## PM39 (Low-temperature-induced 65 kDa protein) in Glycine max

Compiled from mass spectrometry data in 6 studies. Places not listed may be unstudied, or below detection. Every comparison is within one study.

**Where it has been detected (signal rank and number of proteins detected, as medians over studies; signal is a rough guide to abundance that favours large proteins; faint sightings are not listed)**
tempeh (microbial community with Glycine max) — no. 45 of 1100 (1 study)
tofu — no. 54 of 1300 (1 study)
alternative protein food — no. 170 of 4300 (1 study)
seed — no. 190 of 3500 (1 study)
soy milk — no. 110 of 160 (1 study)
radicle — no. 670 of 3100 (1 study)

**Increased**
50 mM CaCl2 vs water [radicles of germinating soybean seeds]: 3.5-fold (n=3)
flooding (2 days) vs non-flooded, in wild type [roots including hypocotyl of 4-day-old soybean seedlings, cultivar Enrei]: 4.2-fold (n=3)
flooding (2 days) vs non-flooded, in mutant line [roots including hypocotyl of 4-day-old soybean seedlings, flooding-tolerant mutant line]: 6.2-fold (n=3)